# I79_001228 (Large ribosomal subunit protein uL10) in Cricetulus griseus [G3GU76]

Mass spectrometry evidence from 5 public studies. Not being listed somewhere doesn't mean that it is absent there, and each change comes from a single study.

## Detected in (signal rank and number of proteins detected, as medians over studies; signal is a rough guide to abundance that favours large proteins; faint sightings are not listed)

- CHO-K1 cells; rank 130 of 4400 (3 studies, 45 to 220)
- CHO-K1GS cells; rank 240 of 4700 (1 study)

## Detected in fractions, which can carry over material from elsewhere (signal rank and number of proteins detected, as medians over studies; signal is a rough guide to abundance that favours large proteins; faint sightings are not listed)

- CHO cells, subcellular fractions pooled; rank 83 of 4600 (1 study)
- CHO cells, culture medium; rank 170 of 1400 (1 study)